CELE_D2092.4, Thioredoxin domain-containing protein in Caenorhabditis elegans

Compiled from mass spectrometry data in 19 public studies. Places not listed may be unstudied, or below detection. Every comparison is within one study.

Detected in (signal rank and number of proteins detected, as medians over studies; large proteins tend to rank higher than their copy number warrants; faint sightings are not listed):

* dauer larva — no. 1000 of 3100 (1 study)
* whole body — no. 1800 of 5100 (4 studies, 1200 to 2200)
* whole organism — no. 1600 of 4100 (6 studies, 990 to 3100)
* larva — no. 1500 of 3300 (1 study)
* whole animal — no. 2100 of 5000 (3 studies, 180 to 2400)
* young adult — no. 2600 of 5200 (2 studies, 1500 to 3600)

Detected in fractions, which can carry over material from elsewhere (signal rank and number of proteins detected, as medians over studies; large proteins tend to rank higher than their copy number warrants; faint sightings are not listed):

* whole animal, insoluble fraction — no. 1100 of 3900 (1 study)

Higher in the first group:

* insoluble fraction of lysate from non-synchronized hsp-17 deletion Caenorhabditis elegans heated at 37 °C; added Sip1 vs no added chaperone: 4.1× (n=4)
* whole adult C. elegans worms; day 15 vs day 1 of adulthood, wild type: 1.8× (n=4)

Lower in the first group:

* whole adult C. elegans worms; daf-2(e1370) vs wild type, both at day 15 of adulthood: 1.9× (n=4)

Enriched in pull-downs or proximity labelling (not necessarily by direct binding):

* streptavidin pull-downs from whole-worm lysates of Caenorhabditis elegans; SUTU-7::TurboID pull-down vs rab-3 promoter TurboID control pull-down: 490× (n=3)